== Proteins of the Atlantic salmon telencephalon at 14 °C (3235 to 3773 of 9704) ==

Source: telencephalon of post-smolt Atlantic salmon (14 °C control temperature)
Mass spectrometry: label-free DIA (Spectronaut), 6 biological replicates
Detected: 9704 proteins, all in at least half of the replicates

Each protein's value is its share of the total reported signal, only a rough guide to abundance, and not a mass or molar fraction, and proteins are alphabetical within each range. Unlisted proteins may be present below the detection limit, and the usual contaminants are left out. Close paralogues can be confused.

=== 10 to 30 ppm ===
Acetoacetyl-CoA synthetase (aacs)
ATP-binding cassette sub-family B member 7, mitochondrial (abcb7)
Disintegrin and metalloproteinase domain-containing protein 10 (adam10)
Gamma-adducin (add3)
Latrophilin-1 (adgrl1)
AFG3-like protein 2 (afg3l2)
Kynurenine formamidase (afmid)
Alpha-galactosidase (AGAL)
Adenosylhomocysteinase (ahcyl2)
alanine transaminase (alat2)
Cytosol aminopeptidase (AMPL)
Acidic leucine-rich nuclear phosphoprotein 32 family member (AN32E)
Anoctamin (ano10)
Annexin (ANX2A)
AP complex subunit sigma (ap2s1)
AP-3 complex subunit beta (ap3b1)
ADP-ribosylation factor-like protein 6-interacting protein 1 (AR6P1)
Coatomer subunit delta (arcn1)
N-terminal amino-acid N(alpha)-acetyltransferase NatA (ARD1H)
N-acetylserotonin O-methyltransferase-like protein isoform X1 (asmtl)
ATP synthase subunit s, mitochondrial isoform X2 (atp5s)
3-hydroxybutyrate dehydrogenase type 2 (BDH2)
Voltage-dependent L-type calcium channel subunit beta-2 (CACB2)
Calmodulin-regulated spectrin-associated protein 2 isoform X1 (camsap2)
NADH dehydrogenase [ubiquinone] 1 alpha subcomplex assembly factor 3 (CC060)
Coiled-coil domain-containing protein 134 isoform X1 (cc134)
Coiled-coil domain-containing protein 50 isoform X1 (ccd50)
Cyclin-Y isoform X1 (ccny)
CD99 antigen (CD99)
CD99 antigen-like protein 2 isoform X1 (cd99l2)
CG057 protein isoform X1 (cg057)
Charged multivesicular body protein 1a (chmp1a)
Charged multivesicular body protein 5 (CHMP5)
Anamorsin-B (ciapin1-B)
Calcium and integrin-binding protein 1 (CIB1)
CDGSH iron-sulfur domain-containing protein 1 (cisd1)
Bifunctional coenzyme A synthase isoform X1 (coasy)
Collagen alpha-1(XII) chain isoform X1 (col12a1)
COMM domain-containing protein 2 (COMD2)
Cellular retinoic acid-binding protein 2 (crabp2)
RUS1 family protein C16orf58 homolog isoform X1 (cssa06h16orf58)
Drebrin-like protein isoform X1 (dbnl)
Dihydrolipoamide acetyltransferase component of pyruvate dehydrogenase complex (dbt)
m7GpppX diphosphatase (dcps)
Dynactin subunit 5 (DCTN5)
L-xylulose reductase (DCXR)
Peroxisomal 2,4-dienoyl-CoA reductase [(3E)-enoyl-CoA-producing] (decr2)
deoxyribose-phosphate aldolase (DEOC)
7-dehydrocholesterol reductase isoform X1 (dhcr7)
glutamate dehydrogenase (DHE3)
Dehydrogenase/reductase SDR family member 1 (DHRS1)
Dehydrogenase/reductase SDR family member 4 (DHRS4)
Developmentally-regulated GTP-binding protein 1 (DRG1)
D-aminoacyl-tRNA deacylase (DTD1)
Enhancer of mRNA-decapping protein 4 (edc4)
Eukaryotic translation elongation factor 1 epsilon-1 (eef1e1)
Eukaryotic translation initiation factor 1 (EIF1B)
Translation initiation factor eIF-2B subunit alpha (eif2b1)
Eukaryotic translation initiation factor 3 subunit J (EIF3J)
Beta-enolase (ENO3)
receptor protein-tyrosine kinase (epha7)
ETHE1 protein, mitochondrial (ETHE1)
Exocyst complex component 7 (exoc7)
Factor 8-associated gene a (f8a1)
Protein FAM210A (fam210a)
Protein FAM65A isoform X2 (fam65a)
rRNA 2'-O-methyltransferase fibrillarin-like (FBRL)
Multifunctional fusion protein (FGF1)
Protein furry homolog isoform X1 (fry)
Guanine nucleotide-binding protein subunit gamma (gbg12)
Rho GDP-dissociation inhibitor 1 (GDIR)
Hydroxyacyl-coenzyme A dehydrogenase, mitochondrial (hadh)
Heme-binding protein 1 isoform X1 (hebp1)
Heterogeneous nuclear ribonucleoprotein U isoform X1 (hnrnpu)
Estradiol 17-beta-dehydrogenase 8 (HSD17B8)
Eukaryotic translation initiation factor 2 subunit 1 (IF2A)
Immunoglobulin superfamily member 8 (igsf8)
Interleukin enhancer-binding factor 2 homolog (ILF2)
Importin subunit alpha (ima5)
Inositol-1-monophosphatase (impa2)
ATP-dependent DNA helicase 2 subunit 1 (KU70)
Lamina-associated polypeptide 2 isoform beta (LAP2)
LIM and SH3 domain protein 1 (LASP1)
Leukotriene A(4) hydrolase (lkha4)
Protein ERGIC-53 isoform X1 (lman1)
Very low-density lipoprotein receptor isoform X1 (LOC100136429)
C type lectin receptor A (LOC100136446)
All-trans-retinol 13,14-reductase (LOC100196171)
Stromal membrane-associated protein 1 (LOC100286439)
Echinoderm microtubule-associated protein-like 2 isoform X1 (LOC100380674)
Fibronectin (LOC100380696)
Protein-arginine deiminase (LOC100380857)
Sec1 family domain-containing protein 2-like (LOC106560266)
Actin-related protein 2/3 complex subunit 5 (LOC106560562)
HECT-type E3 ubiquitin transferase (LOC106560665)
Sorting nexin-1-like isoform X1 (LOC106560773)
Protein transport protein Sec31A-like (LOC106560878)
Beta-2-syntrophin-like (LOC106560900)
Golgi apparatus protein 1 (LOC106561003)
Repulsive guidance molecule A-like (LOC106561144)
Talin-2-like isoform X1 (LOC106561152)
Acylglycerol kinase, mitochondrial (LOC106561375)
Early endosome antigen 1-like isoform X1 (LOC106561425)
Kinesin-like protein (LOC106562392)
Coronin (LOC106562700)
Cystathionine beta-synthase (LOC106562750)
SWI/SNF-related matrix-associated actin-dependent regulator of chromatin subfamily B member 1 (LOC106562830)
Homer protein homolog 2-like (LOC106562864)
MOB kinase activator 1B (LOC106562938)
Inactive carboxypeptidase-like protein X2 isoform X1 (LOC106562983)
Dihydropyrimidinase-related protein 2-like (LOC106563122)
Guanine nucleotide-binding protein G(Z) subunit alpha (LOC106563207)
Serine/threonine-protein phosphatase 2A 55 kDa regulatory subunit B (LOC106563219)
non-specific serine/threonine protein kinase (LOC106563488)
Calmodulin-regulated spectrin-associated protein 3-like (LOC106564193)
Coiled-coil and C2 domain-containing protein 1A-like (LOC106564250)
Glutamate receptor ionotropic, NMDA 2B-like (LOC106564545)
5-demethoxyubiquinone hydroxylase, mitochondrial (LOC106564609)
Aminopeptidase (LOC106564746)
Complement C3-like (LOC106564830)
Ubiquitin carboxyl-terminal hydrolase 34-like (LOC106564875)
Regulatory-associated protein of mTOR-like isoform X1 (LOC106564921)
Metabotropic glutamate receptor 2-like (LOC106565327)
protein-tyrosine-phosphatase (LOC106565330)
SAP domain-containing ribonucleoprotein-like isoform X2 (LOC106565436)
Low-density lipoprotein receptor-related protein 1-like isoform X1 (LOC106565466)
SWI/SNF complex subunit SMARCC2-like isoform X1 (LOC106565517)
Contactin-4-like isoform X1 (LOC106565727)
Endothelin-converting enzyme 1-like isoform X1 (LOC106565889)
Immunoglobulin superfamily member 21-like isoform X1 (LOC106565900)
Multifunctional fusion protein (LOC106565909)
Voltage-dependent calcium channel subunit alpha-2/delta-2-like (LOC106565984)
60S acidic ribosomal protein P2 (LOC106566032)
Potassium voltage-gated channel subfamily A member 2 (LOC106566037)
Uncharacterized protein LOC106566081 (LOC106566081)
RNA helicase (LOC106566108)
Vesicular inhibitory amino acid transporter (LOC106566112)
Deoxyribonuclease gamma-like isoform X1 (LOC106566468)
Solute carrier family 12 member 5-like isoform X1 (LOC106566649)
IQ motif and SEC7 domain-containing protein 1-like isoform X1 (LOC106566761)
Disco-interacting protein 2 homolog B-A isoform X1 (LOC106567000)
V-type proton ATPase subunit S1-like (LOC106567107)
Transcription elongation regulator 1-like isoform X1 (LOC106567443)
Gamma-aminobutyric acid receptor subunit beta-2 isoform X1 (LOC106567507)
Immunoglobulin-binding protein 1-like isoform X1 (LOC106567775)
Phospholipase (LOC106567877)
Kidney mitochondrial carrier protein 1-like isoform X1 (LOC106567890)
Ras-related protein Rab-24-like (LOC106568018)
Unconventional myosin-XVIIIa-like (LOC106568078)
Homer protein homolog 1-like isoform X1 (LOC106568100)
SH3-containing GRB2-like protein 3-interacting protein 1 (LOC106568723)
Nucleolin-like (LOC106568763)
Receptor-type tyrosine-protein phosphatase N2-like isoform X1 (LOC106568821)
28S ribosomal protein S2, mitochondrial-like (LOC106568849)
Hypoxanthine-guanine phosphoribosyltransferase-like isoform X2 (LOC106569196)
AP-1 complex subunit gamma (LOC106569429)
Dual specificity mitogen-activated protein kinase kinase 2-like (LOC106569535)
Cold-inducible RNA-binding protein B-like isoform X1 (LOC106569552)
Kinesin-like protein (LOC106569631)
Myomegalin-like (LOC106569692)
Kynurenine--oxoglutarate transaminase 1-like isoform X1 (LOC106569847)
Ubiquitin carboxyl-terminal hydrolase (LOC106569905)
Uncharacterized protein (LOC106569970)
RNA helicase (LOC106570129)
Large proline-rich protein BAG6 (LOC106570326)
Hyccin-like isoform X1 (LOC106570580)
KH domain-containing, RNA-binding, signal transduction-associated protein 1-like isoform X1 (LOC106570703)
Stromal cell-derived factor 2-like (LOC106570867)
Ethanolaminephosphotransferase 1-like (LOC106571011)
Protein phosphatase 1 regulatory subunit 14B-like (LOC106571138)
Glutamate receptor (LOC106571163)
Unconventional myosin-VI (LOC106571274)
Protein-L-isoaspartate(D-aspartate) O-methyltransferase-like isoform X1 (LOC106571303)
E3 UFM1-protein ligase 1 (LOC106571328)
Golgi-associated PDZ and coiled-coil motif-containing protein-like isoform X1 (LOC106571388)
Cat eye syndrome critical region protein 5-like isoform X1 (LOC106571904)
RNA helicase (LOC106571944)
Cytochrome c oxidase subunit 4 (LOC106572114)
Syntenin-1-like (LOC106572119)
Mitochondrial carrier homolog 1-like (LOC106572175)
Protein RCC2 homolog (LOC106572241)
propionate--CoA ligase (LOC106572255)
WD repeat-containing protein 13-like isoform X1 (LOC106572373)
Synaptophysin-like isoform X1 (LOC106572443)
Voltage-dependent L-type calcium channel subunit beta-1-like (LOC106572718)
Rab GDP dissociation inhibitor (LOC106573065)
Mitochondrial glutamate carrier 1-like isoform X1 (LOC106573189)
Protein TSSC1-like isoform X1 (LOC106573328)
Protein piccolo-like isoform X1 (LOC106573449)
Metabotropic glutamate receptor 3 (LOC106573453)
Uncharacterized protein LOC106573538 (LOC106573538)
Synaptic vesicle glycoprotein 2B-like isoform X1 (LOC106573622)
Phosphatidylcholine-sterol acyltransferase-like (LOC106573639)
Myeloid-derived growth factor-like (LOC106573827)
Dipeptidyl peptidase 9-like isoform X1 (LOC106573875)
WD repeat-containing protein 47-like isoform X1 (LOC106574168)
Amyloid-beta A4 protein (LOC106574335)
Protein NLRC3-like (LOC106574355)
Guanine nucleotide-binding protein subunit gamma (LOC106574481)
Interferon-induced protein 44-like (LOC106574482)
Sodium channel protein (LOC106574562)
Formin-like protein 2 (LOC106574701)
Protein TANC1-like isoform X1 (LOC106575157)
Glycerol-3-phosphate dehydrogenase (LOC106575257)
Neuronal membrane glycoprotein M6-b-like isoform X1 (LOC106575289)
Calcium-binding protein 39-like (LOC106575554)
Bifunctional purine biosynthesis protein ATIC (LOC106575709)
C-type natriuretic peptide 1-like (LOC106575956)
L-serine ammonia-lyase (LOC106575990)
Multidrug resistance protein 1-like (LOC106576009)
Regulator of nonsense transcripts 2-like isoform X1 (LOC106576024)
Coiled-coil domain-containing protein 136-like isoform X1 (LOC106576174)
Golgi-specific brefeldin A-resistance guanine nucleotide exchange factor 1-like isoform X1 (LOC106576680)
Stromal membrane-associated protein 1-like isoform X1 (LOC106576989)
Phosphatidylinositol 3,4,5-trisphosphate 3-phosphatase and dual-specificity protein phosphatase PTEN (LOC106577009)
BRISC complex subunit Abro1-like isoform X1 (LOC106577039)
Ryanodine receptor 2-like (LOC106577062)
Solute carrier family 22 member 7-like isoform X1 (LOC106577168)
DNA-directed RNA polymerase subunit (LOC106577550)
Regulator of G-protein signaling 12-like (LOC106577570)
AP-1 complex subunit sigma-1A-like isoform X1 (LOC106577896)
Solute carrier family 12 member 6-like isoform X1 (LOC106577937)
Sodium/calcium exchanger 1-like (LOC106578109)
Catenin delta-2-like isoform X1 (LOC106578422)
choline-phosphate cytidylyltransferase (LOC106578451)
DnaJ homolog subfamily C member 13-like isoform X1 (LOC106578659)
Protein phosphatase 1B-like isoform X1 (LOC106578933)
Stress-activated protein kinase JNK (LOC106579004)
Leucine-rich repeat-containing protein 4B-like (LOC106579180)
Uncharacterized protein si:ch211-183d21.1 (LOC106579212)
Phospholipid-transporting ATPase (LOC106579514)
Polyadenylate-binding protein 2-like isoform X1 (LOC106579615)
protein disulfide-isomerase (LOC106579628)
Valine--tRNA ligase (LOC106579727)
Double-stranded RNA-binding protein Staufen homolog 2-like (LOC106579743)
AP2-associated protein kinase 1-like isoform X1 (LOC106579842)
RasGAP-activating-like protein 1 (LOC106579924)
AP complex subunit beta (LOC106580331)
Inositol polyphosphate 5-phosphatase K-like isoform X1 (LOC106580349)
MOB kinase activator 1A (LOC106580353)
Dual specificity testis-specific protein kinase 1-like isoform X1 (LOC106580534)
U6 snRNA-associated Sm-like protein LSm1 (LOC106580576)
Phosphatidylinositol transfer protein alpha isoform-like (LOC106580789)
Rap1 GTPase-activating protein 2-like isoform X2 (LOC106580794)
non-specific serine/threonine protein kinase (LOC106581334)
Collagen alpha-2(V) chain-like (LOC106581929)
Nectin-4-like (LOC106582115)
Thrombospondin type-1 domain-containing protein 7A-like isoform X1 (LOC106582184)
Transmembrane protein 163 (LOC106582396)
Mitochondrial import receptor subunit TOM34-like (LOC106582656)
Protein phosphatase 1H-like isoform X1 (LOC106582733)
Calcium-dependent secretion activator 1-like (LOC106582941)
Eukaryotic translation initiation factor 4 gamma 3-like isoform X1 (LOC106582990)
Adenosylhomocysteinase (LOC106583082)
DnaJ homolog subfamily C member 11-like (LOC106583132)
ubiquitinyl hydrolase 1 (LOC106583188)
Glutamate receptor (LOC106583195)
Ras-related protein Rab-7a-like isoform X1 (LOC106583206)
Guanine nucleotide exchange factor MSS4-like (LOC106583260)
Engulfment and cell motility protein 2 isoform X1 (LOC106583331)
Calsyntenin-3-like (LOC106583354)
Calcium/calmodulin-dependent protein kinase type 1-like isoform X1 (LOC106583531)
Phospholipid transfer protein-like (LOC106583677)
Cytochrome c oxidase assembly protein COX14 homolog isoform X1 (LOC106583697)
Transmembrane protein 11, mitochondrial-like (LOC106583926)
C-Jun-amino-terminal kinase-interacting protein 3-like isoform X1 (LOC106583929)
Tumor suppressor candidate 5 homolog (LOC106583942)
Ubiquinone biosynthesis O-methyltransferase, mitochondrial (LOC106584027)
Tyrosine-protein phosphatase auxilin isoform X1 (LOC106584035)
GTP-binding protein REM 2-like isoform X1 (LOC106584131)
Prolactin regulatory element-binding protein-like isoform X2 (LOC106584151)
Trafficking protein particle complex subunit 8-like isoform X1 (LOC106584195)
Enoyl-CoA hydratase domain-containing protein 2, mitochondrial-like isoform X1 (LOC106584286)
Hepatoma-derived growth factor-related protein 2-like (LOC106584403)
Alpha-aminoadipic semialdehyde synthase, mitochondrial-like (LOC106584550)
Neuroplastin-like isoform X1 (LOC106584712)
Polyadenylate-binding protein-interacting protein 1-like (LOC106585163)
Phosphofurin acidic cluster sorting protein 2-like isoform X1 (LOC106585260)
Lysosome membrane protein 2-like (LOC106585734)
Anion exchange protein (LOC106586002)
Electrogenic sodium bicarbonate cotransporter 1-like isoform X1 (LOC106586004)
Inactive dipeptidyl peptidase 10-like isoform X1 (LOC106586113)
Pre-mRNA-processing factor 40 homolog A-like isoform X1 (LOC106586165)
Peptidyl-prolyl cis-trans isomerase G-like (LOC106586208)
FERM, RhoGEF and pleckstrin domain-containing protein 1-like isoform X1 (LOC106586263)
Rab3 GTPase-activating protein catalytic subunit (LOC106586310)
DnaJ homolog subfamily B member 11-like (LOC106586346)
Basic leucine zipper and W2 domain-containing protein 1-A-like (LOC106586437)
GDP-fucose protein O-fucosyltransferase 2 (LOC106586440)
Nck-associated protein 1 isoform X1 (LOC106586470)
Regulating synaptic membrane exocytosis protein 1-like isoform X1 (LOC106586590)
Immunoglobulin superfamily member 3-like (LOC106586624)
Cystathionine beta-synthase (LOC106586691)
Renin receptor (LOC106586710)
phosphatidylinositol-3,4-bisphosphate 4-phosphatase (LOC106586779)
Syntaxin-binding protein 5-like isoform X2 (LOC106586892)
Oxidoreductase HTATIP2-like (LOC106587074)
Thymidine kinase 2, mitochondrial-like isoform X1 (LOC106587284)
SAFB-like transcription modulator isoform X1 (LOC106587340)
Liprin-alpha-1-like isoform X2 (LOC106587739)
ATP synthase F1 subunit epsilon (LOC106588193)
Chloride intracellular channel protein 1-like (LOC106588213)
E2/E3 hybrid ubiquitin-protein ligase UBE2O-like isoform X1 (LOC106588250)
Secretagogin (LOC106588285)
Type-4 ice-structuring protein-like (LOC106588577)
3-oxoacyl-[acyl-carrier-protein] synthase (LOC106588673)
Hyccin-like isoform X1 (LOC106588800)
Thyroid hormone receptor-associated protein 3-like isoform X1 (LOC106589017)
Gamma-tubulin complex component (LOC106589265)
Xaa-Pro aminopeptidase 1-like (LOC106589391)
Guanine nucleotide-binding protein subunit alpha-13-like (LOC106589443)
Nucleoside diphosphate kinase (LOC106589447)
ADP-ribosylation factor-binding protein GGA1-like (LOC106589449)
Tripartite motif-containing protein 65-like (LOC106589467)
Regulator of G-protein signaling 17-like isoform X1 (LOC106589666)
Band 4.1-like protein 3 isoform X1 (LOC106590342)
MICOS complex subunit (LOC106590488)
Protein disulfide-isomerase A4 (LOC106590560)
Nucleoporin p58/p45-like isoform X1 (LOC106590573)
Fascin (LOC106591642)
Ryanodine receptor 2-like isoform X1 (LOC106591814)
Gamma-aminobutyric acid receptor subunit beta-2-like isoform X1 (LOC106591829)
Mitogen-activated protein kinase 1-like (LOC106592057)
Latrophilin-3-like (LOC106592296)
Protein SOGA3-like (LOC106592347)
Serine/threonine-protein kinase DCLK2-like (LOC106592473)
RNA-binding protein 12B-like (LOC106592873)
Caskin-1-like (LOC106593892)
Formin-like protein 2 (LOC106593939)
Solute carrier family 35 member G2-like isoform X1 (LOC106594337)
UDP-glucose 6-dehydrogenase-like (LOC106594347)
Microtubule-associated protein 2-like (LOC106594619)
Electrogenic sodium bicarbonate cotransporter 1-like (LOC106595467)
Bardet-Biedl syndrome 4 protein-like (LOC106595576)
N-acylneuraminate cytidylyltransferase (LOC106596479)
Abl interactor 1-like (LOC106598065)
15 kDa selenoprotein-like (LOC106598901)
Polypyrimidine tract-binding protein 2-like isoform X1 (LOC106599136)
ATP-binding cassette sub-family D member 3-like (LOC106599146)
3-dehydrosphinganine reductase (LOC106599247)
Arf-GAP with GTPase, ANK repeat and PH domain-containing protein 3-like isoform X1 (LOC106599824)
Protein kinase C (LOC106600503)
Transmembrane protein 11, mitochondrial isoform X1 (LOC106600685)
Syntaxin-binding protein 2-like (LOC106600924)
Cytolysin Src-1-like isoform X2 (LOC106601040)
Thioredoxin, mitochondrial-like isoform X1 (LOC106601338)
PDZ domain-containing protein GIPC1-like (LOC106601663)
ATP-dependent Clp protease proteolytic subunit (LOC106601715)
RNA-binding protein with serine-rich domain 1-like isoform X2 (LOC106601855)
Huntingtin-like (LOC106602090)
proteasome-associated protein ECM29 homolog (LOC106602091)
Proteasome-associated protein ECM29 homolog (LOC106602125)
Sodium/potassium-transporting ATPase subunit alpha (LOC106602157)
phosphatidylinositol-3-phosphatase (LOC106602191)
Fatty-acid amide hydrolase 2-A-like isoform X1 (LOC106602229)
Bifunctional 3'-phosphoadenosine 5'-phosphosulfate synthase 1-like (LOC106602291)
NAD(P)(+)--arginine ADP-ribosyltransferase (LOC106602664)
Protein NipSnap homolog 2-like (LOC106602830)
Ras-related protein Rab-39B-like (LOC106602960)
Signal-induced proliferation-associated protein 1-like isoform X1 (LOC106603123)
Nucleophosmin (LOC106603211)
Protocadherin alpha-C2-like (LOC106603251)
Rho GTPase-activating protein 35-like (LOC106603369)
Membrane-associated progesterone receptor component 1-like (LOC106603476)
Cytospin-B-like isoform X1 (LOC106603510)
non-specific serine/threonine protein kinase (LOC106603692)
Cullin-5-like isoform X1 (LOC106603716)
TIP41-like protein (LOC106603731)
Disks large homolog 2 isoform X1 (LOC106603804)
Solute carrier family 22 member 5-like isoform X1 (LOC106603832)
Transcription elongation regulator 1-like (LOC106603877)
Complement component 1 Q subcomponent-binding protein, mitochondrial (LOC106603944)
Cell adhesion molecule 2-like (LOC106604040)
Ras GTPase-activating protein-binding protein 1-like (LOC106604193)
Caltractin-like (LOC106604249)
Pre-mRNA-processing factor 39-like isoform X1 (LOC106604382)
Protocadherin-19-like isoform X1 (LOC106604451)
Dihydropteridine reductase-like (LOC106604536)
Prominin-1-A-like isoform X1 (LOC106604539)
LIM and calponin homology domains-containing protein 1-like isoform X1 (LOC106604545)
Protocadherin alpha-4-like (LOC106604828)
Fragile X mental retardation protein 1 homolog B-like isoform X1 (LOC106604959)
inositol-polyphosphate 5-phosphatase (LOC106605012)
Lamin-A-like (LOC106605311)
Dynactin subunit 3-like (LOC106605350)
Phosphatidylinositide phosphatase SAC1-A-like (LOC106605518)
Xylose isomerase (LOC106605545)
Cullin-9-like isoform X1 (LOC106605930)
Transmembrane protein 245-like (LOC106606105)
F-box/WD repeat-containing protein 9-like (LOC106606463)
TOM1-like protein 2 (LOC106606559)
Protein Njmu-R1-like (LOC106606574)
Protein kinase C alpha type-like (LOC106606719)
Thioredoxin, mitochondrial-like isoform X1 (LOC106607030)
Insulin-like growth factor 2 mRNA-binding protein 1 isoform X1 (LOC106607494)
MAGUK p55 subfamily member 3-like isoform X1 (LOC106607511)
Ezrin-like (LOC106607585)
5'-nucleotidase (LOC106607699)
Heterogeneous nuclear ribonucleoprotein Q-like isoform X2 (LOC106607700)
Laminin subunit alpha-4-like (LOC106607733)
protein-tyrosine-phosphatase (LOC106607755)
Protein EFR3 homolog B isoform X1 (LOC106608035)
1-phosphatidylinositol 4,5-bisphosphate phosphodiesterase beta-1-like (LOC106608052)
Platelet-activating factor acetylhydrolase (LOC106608114)
non-specific serine/threonine protein kinase (LOC106608118)
Protein farnesyltransferase subunit beta (LOC106608156)
Branchpoint-bridging protein (LOC106608594)
Ubiquitin thioesterase (LOC106608596)
Latrophilin-3-like (LOC106608716)
Fragile X mental retardation syndrome-related protein 1-like isoform X1 (LOC106608729)
Uncharacterized protein si:ch1073-126c3.2 (LOC106608805)
Ras and Rab interactor 2-like (LOC106608889)
Diacylglycerol kinase (LOC106609052)
Diacylglycerol kinase (LOC106609217)
Endoplasmin-like (LOC106609356)
Nuclear receptor-interacting protein 2-like (LOC106609461)
peptidylprolyl isomerase (LOC106609959)
F-box only protein 41-like isoform X1 (LOC106609977)
Arfaptin-1-like isoform X1 (LOC106610019)
Methylmalonic aciduria type A homolog, mitochondrial-like (LOC106610208)
FRAS1-related extracellular matrix protein 2-like (LOC106610210)
ELMO domain-containing protein 2-like (LOC106610238)
Caspase-6-like isoform X1 (LOC106610306)
Bifunctional glutamate/proline--tRNA ligase-like (LOC106610596)
Hydroxymethylglutaryl-CoA lyase, mitochondrial (LOC106610807)
Kinesin light chain (LOC106610960)
Calmin-like isoform X1 (LOC106611269)
TBC1 domain family member 9B-like isoform X1 (LOC106611593)
Pre-mRNA-processing factor 19 (LOC106611702)
Ras-related protein Rab-33B-like (LOC106611777)
Casein kinase I isoform alpha-like isoform X1 (LOC106611977)
BTB/POZ domain-containing protein KCTD12-like (LOC106612212)
Septin (LOC106612227)
Leucine-rich repeat-containing protein 59-like (LOC106612247)
Matrin-3-like isoform X1 (LOC106612286)
Rho GTPase-activating protein 35-like (LOC106612372)
Tetratricopeptide repeat protein 9B-like (LOC106612492)
non-specific serine/threonine protein kinase (LOC106612588)
Dystonin-like isoform X1 (LOC106612695)
Leucine-rich repeat and fibronectin type III domain-containing protein 1-like protein isoform X1 (LOC106612717)
Methylosome subunit pICln (LOC106612879)
Microtubule-associated protein 1B-like (LOC106613609)
Paralemmin-1-like isoform X1 (LOC106613612)
Elongation factor 2-like isoform X2 (LOC106613766)
BTB/POZ domain-containing protein 2-like isoform X1 (LOC106613767)
vesicle-fusing ATPase (LOC106613859)
Protein-glutamine gamma-glutamyltransferase K-like (LOC106613944)
U6 snRNA-associated Sm-like protein LSm4 (LSM4)
MACRO domain-containing protein 1 isoform X1 (macd1)
Metallo-beta-lactamase domain-containing protein 1 (mblac1)
Methylcrotonoyl-CoA carboxylase subunit alpha, mitochondrial (MCCA)
Calcium uniporter protein (mcu)
Serotransferrin (mfi2)
Microsomal glutathione S-transferase 3 (MGST3)
RING-type E3 ubiquitin transferase (mkrn2)
Myosin regulatory light chain 2, smooth muscle isoform (MLRN)
Moesin (MOES)
Macrophage mannose receptor 1 isoform X1 (mrc1)
39S ribosomal protein L37, mitochondrial (mrpl37)
Mitochondrial fission regulator (mtfr1l)
Metaxin (mtx3)
HECT-type E3 ubiquitin transferase (nedd4l)
Neurofilament medium polypeptide (NFM)
Na(+)/H(+) exchange regulatory cofactor NHE-RF (NHERF)
Nicotinamide-nucleotide adenylyltransferase (NMNA1)
Nucleolar protein 5A (NOL5A)
COUP transcription factor 2 isoform X1 (nr2f2)
Nuclear transport factor 2 (NTF2)
Cytosolic Fe-S cluster assembly factor nubp2 (nubp2)
Nucleoredoxin-like protein 2 (NXNL2)
Protein odr-4 homolog (odr4)
Optic atrophy 3 protein (opa3)
Oxysterol-binding protein (osbpl8)
Poly [ADP-ribose] polymerase (parp4)
Phosducin-like protein isoform X1 (pdcl)
phosphoglucomutase (alpha-D-glucose-1,6-bisphosphate-dependent) (pgm1)
Phosphoglycolate phosphatase (PGP)
polyribonucleotide nucleotidyltransferase (pnpt1)
ER membrane protein complex subunit 3 (POB)
Phosphopantothenate--cysteine ligase isoform X1 (ppcs)
Proteasome subunit beta (psmb7)
Phosphatidylglycerophosphatase and protein-tyrosine phosphatase 1 isoform X1 (ptpmt1)
protein-tyrosine-phosphatase (ptprf)
Ras-related protein Rab-18 (RAB18)
Ras-related protein Rab-5C (RAB5C)
Ankycorbin isoform X1 (rai14)
Ran-specific GTPase-activating protein (RANG)
small monomeric GTPase (RAP2C)
Histone-binding protein RBBP4 (RBBP4)
Calcipressin-3 isoform X1 (rcan3)
N-acylglucosamine 2-epimerase (renbp)
39S ribosomal protein L21, mitochondrial (RM21)
Renalase isoform X1 (rnls)
Ribulose-phosphate 3-epimerase (RPE)
28S ribosomal protein S36, mitochondrial-like isoform X2 (RT36)
U1 small nuclear ribonucleoprotein C (RU1C)
RWD domain-containing protein 1 (RWDD1)
Protein S100 (s100z)
Protein S100-A16-like (s10ag)
SUMO-activating enzyme subunit 2 (SAE2)
Secernin-3 (scrn3)
Protein SEC13 homolog isoform X1 (sec13)
Selenoprotein U (selu)
Septin (SEPT2)
Endophilin-A2 isoform X1 (sh3gl1)
NAD-dependent protein deacylase sirtuin-5, mitochondrial (sirt5)
Mitochondrial 2-oxodicarboxylate carrier (slc25a21)
Long-chain fatty acid transport protein 4 (slc27a4)
Proton-coupled zinc antiporter SLC30A9, mitochondrial (slc30a9)
SRA stem-loop-interacting RNA-binding protein, mitochondrial (SLIRP)
Sorting nexin-19 isoform X1 (snx19)
Signal peptidase complex subunit 3 (SPCS3)
Signal recognition particle subunit SRP68 (srp68)
Serine/arginine-rich splicing factor 7 isoform X1 (srsf7)
Suppressor of tumorigenicity 14 protein (st14)
Signal transducing adapter molecule 1 (stam)
StAR-related lipid transfer protein 5 (STAR5)
Syntaxin-binding protein 6 isoform X1 (stxb6)
Synemin (synm)
Synaptotagmin-12 (syt12)
TAR DNA-binding protein 43 (TADBP)
Tubulin-specific chaperone D (TBCD)
very-long-chain enoyl-CoA reductase (tecr)
THAP domain-containing protein 4 (thap4)
Transmembrane protein 14C (TM14C)
Tyrosine phosphatase type IVA 2 (TP4A2)
Tripeptidyl-peptidase 1 (TPP1)
Trafficking protein particle complex subunit 2 (TPPC2)
E2 ubiquitin-conjugating enzyme (ube2k)
Ufm1-specific protease 2 (UFSP2)
ubiquitinyl hydrolase 1 (usp11)
ubiquitinyl hydrolase 1 (vcpip1)
Vacuolar protein sorting-associated protein 11 homolog (vps11)
Vacuolar protein sorting-associated protein 13C (vps13c)
WD repeat-containing protein 54 (wdr54)
WD repeat-containing protein 61 (WDR61)
WD repeat domain phosphoinositide-interacting protein 1 isoform X1 (wipi1)
Guided entry of tail-anchored proteins factor 1 (WRB)
Protein YIPF3 (YIPF3)